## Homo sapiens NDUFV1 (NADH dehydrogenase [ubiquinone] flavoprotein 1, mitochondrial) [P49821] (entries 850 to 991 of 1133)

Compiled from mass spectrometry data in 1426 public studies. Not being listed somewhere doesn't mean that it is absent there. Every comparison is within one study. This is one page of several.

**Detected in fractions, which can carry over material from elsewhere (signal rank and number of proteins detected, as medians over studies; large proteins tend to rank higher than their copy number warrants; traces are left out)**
- substantia nigra pars compacta, neuromelanin granules; #270 of 1200 (1 study)
- RPMI 8226 cells, cell surface; #440 of 2900 (2 studies, 360 to 510)
- kidney organoids, cellular fraction; #520 of 4100 (1 study)
- skin, amyloid fibril extract; #350 of 1900 (1 study)
- middle frontal gyrus, membranes; #340 of 1700 (1 study)
- NLF cells, plasma membrane; #550 of 4300 (1 study)
- K562 cells, mitochondria soluble fraction; #400 of 2200 (1 study)
- HEK293 cells, polysome fractions 11-20; #410 of 2300 (1 study)
- glomerulus, extracellular matrix-enriched fraction; #280 of 1100 (1 study)
- gastric mucus, mucus; #270 of 970 (1 study)
- MCF-12F cells, mitochondria; #410 of 2100 (1 study)
- engineered vascular tissue, soluble extract; #820 of 8100 (1 study)
- retina, lysis buffer extract; #610 of 4400 (1 study)
- engineered vascular tissue, ECM-enriched extract (guanidine); #820 of 7800 (1 study)
- EBV B lymphoblastoid cells, cell surface; #490 of 2700 (1 study)
- IMR-90 cells, insoluble fraction; #800 of 7300 (1 study)
- NCI-H358 cells in decellularized lung scaffold, extracellular matrix extract (Homo sapiens with Rattus norvegicus); #520 of 3000 (1 study)
- HEK293F cells, microsomes; #580 of 3500 (1 study)
- liver, microsomes; #610 of 3800 (1 study)
- AMO-1 cells, cell surface; #560 of 3000 (2 studies, 480 to 630)
- A549 cells, nucleus; #400 of 1500 (1 study)
- L363 cells, cell surface; #570 of 3000 (1 study)
- fibroblasts, organelles; #860 of 6700 (1 study)
- Huh7 cells, cytoplasm; #810 of 5700 (1 study)
- NCCIT cells, membranes; #630 of 3400 (1 study)
- HepG2 cells, mitochondria; #440 of 1700 (1 study)
- dermal fibroblasts, extracellular matrix; #410 of 1400 (1 study)
- IMR-5 cells, plasma membrane; #730 of 4500 (1 study)
- MCF7 cells, membrane and organelle fraction; #480 of 1800 (1 study)
- Kelly cells, plasma membrane; #650 of 3400 (1 study)
- fetal cortex cerebroids, soluble ECM fraction; #590 of 2800 (1 study)
- hippocampus, RIPA buffer extract; #740 of 4200 (1 study)
- fibroblasts, organelles (Homo sapiens with Murine respirovirus); #950 of 6700 (1 study)
- HAP1 cells, mitochondria; #610 of 2700 (1 study)
- SK-BR-3 cells, membranes; #590 of 2500 (1 study)
- HCT116 cells, membranes; #670 of 3100 (2 studies, 380 to 960)
- PC-3 cells, membranes; #830 of 4600 (1 study)
- 16HBE14o- cells, microvesicles; #770 of 3800 (1 study)
- BV-173 cells, cell surface; #640 of 2500 (1 study)
- RS4;11 cells, cell surface; #670 of 2600 (1 study)
- fetal cortex cerebroids, insoluble extracellular matrix fraction; #650 of 2500 (1 study)
- HEK293 cells, soluble fraction; #860 of 4300 (1 study)
- fibroblasts, nucleus; #1100 of 6600 (1 study)
- white matter, extracellular vesicles; #790 of 3500 (1 study)
- pancreatic cancer cell lines, nucleus; #720 of 2800 (1 study)
- K562 cells, NP-40-soluble fraction; #1000 of 5400 (1 study)
- HEK293F cells, nucleus; #1000 of 5100 (1 study)
- fibroblasts, nucleus (Homo sapiens with Murine respirovirus); #1200 of 6600 (1 study)
- metastatic melanoma tissue, extracellular vesicles; #1100 of 6000 (1 study)
- LAPC-4 cells, extracellular vesicles; #1100 of 5600 (1 study)
- glioblastoma cells, mitochondria-associated membranes; #1300 of 7500 (1 study)
- HEK293 cells, nucleoplasm; #890 of 3400 (1 study)
- U2OS cells, chromatin; #930 of 3600 (2 studies, 770 to 1100)
- KBM-7 cells, chromatin; #950 of 3200 (1 study)
- iPSC-derived cardiac fibroblast matrix, decellularized extracellular matrix; #1300 of 5700 (1 study)
- SH-SY5Y cells, plasma membrane; #1200 of 4600 (1 study)
- LNCaP cells, extracellular vesicles; #1100 of 3800 (1 study)
- PC-3 cells, extracellular vesicles; #1100 of 3600 (1 study)
- BEAS-2B cells, nucleus; #1100 of 3600 (1 study)
- BLaER1 cells, chromatin; #1300 of 4800 (1 study)
- NGP cells, plasma membrane; #1400 of 5500 (1 study)
- NBL-S cells, plasma membrane; #1300 of 4800 (1 study)
- foreskin fibroblasts, cytoplasm; #1500 of 5900 (1 study)
- RPE1 cells, chromatin; #1400 of 4600 (1 study)
- IMR-90 cells, soluble fraction; #1700 of 7100 (1 study)
- NB-EBC1 cells, plasma membrane; #1500 of 5000 (1 study)

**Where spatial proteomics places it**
- mitochondrion; U2OS cells, NCI-H1568 cells, NCI-H1975 cells, NCI-H2009 cells, NCI-H727 cells, Flp-In 293 cells, MRC-5 cells, fibroblasts, HFFF2 cells, liver, HEK293 cells, SGBS adipocytes, THP-1 cells, iNeurons, iPSC-CMs, CFBE41o- cells, A549 cells

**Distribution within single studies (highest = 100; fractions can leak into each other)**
- hCMEC/D3 cells plasma membrane 100, hCMEC/D3 cells crude membranes 93, HBMEC/ciB cells plasma membrane 52, HBMEC/ciB cells crude membranes 48
- SK-BR-3 cells 100, LCC2 cells 77, MCF7 cells 65, HCC1187 cells 61, down to HCC70 cells 51
- hepatocytes 100, Kupffer cells 20, hepatic stellate cells 14, liver sinusoidal endothelial cells 13
- EBV B lymphoblastoid cells cell surface 100, BV-173 cells cell surface 83, RS4;11 cells cell surface 64, SUP-B15 cells cell surface 51, down to KOPN-8 cells cell surface 10
- HL-60 cells 100, MOLM-13 cells 78, MV4-11 cells 71, SIG-M5 cells 63, down to ML-2 cells 13
- KYSE-270 cells 100, SU.86.86 cells 87, TT cells 82, COR-L24 cells 42
- SK-BR-3 cells membranes 100, Caco-2 cells membranes 24, PNT2 cells membranes 16
- NUGC cells 100, HFE cells 73, MKN cells 45
- fractions of trophectoderm stem cells: nanovesicles 100, whole 42, extracellular vesicles 18
- HepG2 cells 100, SNU-387 cells 78, HuH-1 cells 55, Huh7 cells 53, down to HLE cells 35
- MCF7 cells 100, NCI-H2030 cells 96, BLM cells 95, K562 cells 87, down to LPS141 cells 42
- HPAC cells 100, AsPC-1 cells 90, PANC-1 cells 84, MIA PaCa-2 cells 55, down to Panc 10.05 cells 49
- HepG2 cells 100, LNCaP cells 90, MCF7 cells 41, A549 cells 31, down to U2OS cells 16
- HepG2 cells 100, SNU-387 cells 77, HuH-1 cells 55, Huh7 cells 53, down to PH5CH-LTm cells 27
- A2780 cells 100, OVSAHO cells 89, JHOC-5 cells 84, NIH:OVCAR-3 cells 73, down to KURAMOCHI cells 50
- MCF10A cells 100, BT-549 cells 39, MDA-MB-231 cells 18
- fractions of HEK293T cells: whole 100, microsomes 58, SEC61b-positive ER membrane vesicles 50
- fractions of MDA-MB-231 cells: motile vesicles 100, blebbisomes 44, large extracellular vesicles 44, small extracellular vesicles 3

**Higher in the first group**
- 6 Gy irradiation (48 h) vs untreated, in PBRM1 knockout cells [human 1BR3-hTERT immortalized fibroblasts]: 1.4× (n=2)
- osteogenic induction for 14 days vs growth medium (day 0), mock control cells [human ASC/TERT1 adipose-derived mesenchymal stem cells carrying an empty vector]: 1.9× (n=3)
- osteogenic induction for 14 days vs growth medium (day 0), control shRNA cells [human ASC/TERT1 adipose-derived mesenchymal stem cells carrying a control shRNA vector]: 1.5× (n=3)
- adipogenic differentiation (14 days) vs undifferentiated [human bone marrow-derived mesenchymal stromal cells expanded in culture]: 2.7× (n=5)
- TWS119 (7 µmol/L) vs DMSO [chronically stimulated human primary CD8+ T cells expanded in culture]: 1.7× (n=3)
- cortical organoids (IDMA medium) vs undifferentiated iPSCs [10-week cortical organoids differentiated from human induced pluripotent stem cells vs human induced pluripotent stem cells (UCLiOO017-A-1 line)]: 3.9× (n=3)
- cortical organoids (BrainPhys medium) vs undifferentiated iPSCs [10-week cortical organoids differentiated from human induced pluripotent stem cells vs human induced pluripotent stem cells (UCLiOO017-A-1 line)]: 5.7× (n=3)
- 30 days of differentiation vs undifferentiated stem cells [human neocortex-derived neuroepithelial stem cell cultures]: 1.6× (n=3)
- 60 days of differentiation vs undifferentiated stem cells [human neocortex-derived neuroepithelial stem cell cultures]: 1.8× (n=3)
- 120 days of differentiation vs undifferentiated stem cells [human neocortex-derived neuroepithelial stem cell cultures]: 1.6× (n=2)
- rosiglitazone vs solvent control [adipocytes differentiated in culture from stromal vascular fraction cells of human subcutaneous adipose tissue]: 2.5× (n=7)
- eosinophilic esophagitis vs healthy control [esophageal epithelial biopsies from adults]: 1.6× (n=10)
- YRDC knockdown vs control knockdown, both in high threonine medium [human GSC456 glioblastoma stem cells]: 1.4× (n=4)
- BRG1 knockout after 8 months vs early time point [human HCT116 colorectal cancer cells]: 1.3× (n=2)
- alternative oxidase expression vs none, in COX4I1/COX4I2 knockout cells [human HEK293 cells]: 3.6× (n=3, technical repeats)
- alternative oxidase expression vs none, in COX6B1 knockout cells [human HEK293 cells]: 4× (n=3, technical repeats)
- AOX expression in COX6B1 knockout vs COX6B1 knockout [human HEK293 cells]: 3.6× (n=3)
- day 11 vs day 7 of culture [human hematopoietic stem cells cultured ex vivo]: 2.4× (n=4)
- day 12 of hepatogenic differentiation vs day 0 undifferentiated [human induced pluripotent stem cells undergoing hepatogenic differentiation]: 1.8× (n=4)
- day 12 of HC3X differentiation vs day 0 undifferentiated [human induced pluripotent stem cells undergoing hepatogenic differentiation]: 2× (n=4)
- day 20 of HC3X differentiation vs day 0 undifferentiated [human induced pluripotent stem cells undergoing hepatogenic differentiation]: 2.3× (n=4)
- replicative senescent vs proliferative, both ATP-supplemented [NP-40-insoluble fraction of human IMR90 lung fibroblasts]: 1.7× (n=4)
- Ngn2-induced neurons (18 days) vs hiPSCs [human hiPSC-derived Ngn2-induced neurons vs human hiPSCs]: 1.5× (n=2)
- day 4 vs day 0 of neuronal differentiation [H9 human embryonic stem cells differentiating into induced neurons by NGN2 induction]: 1.4× (n=2)
- day 6 vs day 0 of neuronal differentiation [H9 human embryonic stem cells differentiating into induced neurons by NGN2 induction]: 1.5× (n=2)
- day 8 vs day 0 of neuronal differentiation [H9 human embryonic stem cells differentiating into induced neurons by NGN2 induction]: 1.6× (n=2)
- day 10 vs day 0 of neuronal differentiation [H9 human embryonic stem cells differentiating into induced neurons by NGN2 induction]: 1.9× (n=2)
- day 12 vs day 0 of neuronal differentiation [H9 human embryonic stem cells differentiating into induced neurons by NGN2 induction]: 2× (n=2)
- 9 days of differentiation vs undifferentiated iPSCs [human iPSC-derived NGN2-induced glial-free excitatory neurons (igNeurons) differentiated from iPSCs]: 1.7× (n=3)
- day 40 neurons vs undifferentiated iPSCs [human iPSC-derived NGN2-induced glial-free excitatory neurons (igNeurons) differentiated from iPSCs]: 3.9× (n=3)
- day 7 of neuronal induction vs undifferentiated iPSCs [human iPSC-derived cells carrying doxycycline-inducible NGN2, cultured feeder-free]: 1.8× (n=3)
- day 14 of neuronal induction vs undifferentiated iPSCs [human iPSC-derived cells carrying doxycycline-inducible NGN2, cultured feeder-free]: 2.1× (n=3)
- aneurysm tissue without thrombus vs control aorta [infrarenal abdominal aorta tissue from human adults]: 1.8× (n=5)
- JC polyomavirus infection (day 21) vs mock infection [small extracellular vesicles from the supernatant of human iPSC-derived astrocytes]: 3× (n=4)
- day 60 vs day 5 of maturation, wild type [human iPSC-derived cardiomyocytes]: 4.5× (n=3)
- day 60 vs day 5 of maturation, cTnC D65A mutant [human iPSC-derived cardiomyocytes]: 1.8× (n=3)
- day 7 of neuronal differentiation vs undifferentiated iPSCs [human KOLF2.1J iPSCs differentiated into neurons in culture]: 2.7× (n=5)
- day 10 of neuronal differentiation vs undifferentiated iPSCs [human KOLF2.1J iPSCs differentiated into neurons in culture]: 2.5× (n=5)
- day 14 of neuronal differentiation vs undifferentiated iPSCs [human KOLF2.1J iPSCs differentiated into neurons in culture]: 2.5× (n=5)
- day 21 of neuronal differentiation vs undifferentiated iPSCs [human KOLF2.1J iPSCs differentiated into neurons in culture]: 2.6× (n=5)
- day 28 of neuronal differentiation vs undifferentiated iPSCs [human KOLF2.1J iPSCs differentiated into neurons in culture]: 2.7× (n=5)
- day 5 vs day 0 of doxycycline-induced NGN3 differentiation [human NGN3-inducible iPSC-derived neurons (NGN3m line) differentiated in culture]: 2.2× (n=3)
- day 5 vs day 3 of doxycycline-induced NGN3 differentiation [human NGN3-inducible iPSC-derived neurons (NGN3m line) differentiated in culture]: 2× (n=3)
- day 7 of differentiation vs day 0 iPSCs [human Ff-I01 iPSCs differentiated into hepatocyte-like cells in 2D culture]: 1.3× (n=3)
- day 13 of differentiation vs day 0 iPSCs [human Ff-I01 iPSCs differentiated into hepatocyte-like cells in 2D culture]: 1.6× (n=3)
- day 17 of differentiation vs day 0 iPSCs [human Ff-I01 iPSCs differentiated into hepatocyte-like cells in 2D culture]: 3.2× (n=2)
- day 21 of differentiation vs day 0 iPSCs [human Ff-I01 iPSCs differentiated into hepatocyte-like cells in 2D culture]: 2× (n=3)
- basal-out suspension culture vs Matrigel culture, both in differentiation medium for 6 days [human jejunal enteroids derived from adult stem cells]: 1.6× (n=4)
- PMA vs untreated, in SNORD127-inactivated cells [human K562 cells with SNORD127 gene inactivated]: 1.6× (n=3)
- PMA vs untreated, in SNORD91A-inactivated cells [human K562 cells with SNORD91A gene inactivated]: 1.7× (n=4)
- imatinib-resistant ImR vs parental K562, both drug-free [human K562 chronic myeloid leukemia cells and their imatinib-resistant derivative ImR]: 1.4× (n=4)
- hypoxia (1% O2, 48 h) vs normoxia at day 20 [iPSC-derived kidney organoids at day 20 of differentiation]: 1.5× (n=4)
- differentiation day 2 (48 h) vs proliferating myoblasts (day -1) [immortalized human KM155C25 skeletal muscle satellite cells]: 1.3× (n=3)
- differentiation day 3 (72 h) vs proliferating myoblasts (day -1) [immortalized human KM155C25 skeletal muscle satellite cells]: 1.4× (n=3)
- differentiation day 4 (96 h) vs proliferating myoblasts (day -1) [immortalized human KM155C25 skeletal muscle satellite cells]: 1.5× (n=3)
- LNCaP prostate cancer cells vs benign RWPE-1 cells, both in MEM [human LNCaP prostate cancer cells vs human RWPE-1 benign prostate epithelial cells]: 2× (n=3)
- fibrotic honeycomb airways vs non-fibrotic control airways [airway cells laser-microdissected from human lung tissue sections]: 2× (n=6)